## Small ribosomal subunit protein uS17 (rpsQ), Pseudomonas putida

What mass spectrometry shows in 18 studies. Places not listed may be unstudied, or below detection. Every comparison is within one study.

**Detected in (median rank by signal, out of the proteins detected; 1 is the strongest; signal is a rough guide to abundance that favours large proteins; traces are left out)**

• cultured cells	no. 95 of 2000 (17 studies, middle half 86 to 170)

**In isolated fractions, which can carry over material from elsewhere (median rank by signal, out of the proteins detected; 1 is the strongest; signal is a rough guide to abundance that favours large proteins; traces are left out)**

• cultured cells, membranes	no. 500 of 2400 (1 study)

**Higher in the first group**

• 50 uM PQQ vs DMSO, start-phase culture — Pseudomonas putida KT2440 cells — 1.5× (n=4)

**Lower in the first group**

• 2-aminoethylphosphonate as sole phosphorus source vs low phosphate — membrane-enriched fraction of cultured Pseudomonas putida BIRD-1 ΔaepXVW mutant cells — 2.1× (n=3)
• CRISPRi PP_0368+PP_0751+PP_0812+PP_0815 vs control strain — Pseudomonas putida KT2440 CRISPRi strains engineered for isoprenol production — 1.7× (n=3)
• CRISPRi PP_0368+PP_0751+PP_0812 vs control strain — Pseudomonas putida KT2440 CRISPRi strains engineered for isoprenol production — 1.6× (n=3)
• CRISPRi PP_0368+PP_0751+PP_0813 vs control strain — Pseudomonas putida KT2440 CRISPRi strains engineered for isoprenol production — 1.6× (n=3)
• CRISPRi PP_0368+PP_0812+PP_0813+PP_0815 vs control strain — Pseudomonas putida KT2440 CRISPRi strains engineered for isoprenol production — 1.7× (n=3); this study has 5 more such comparisons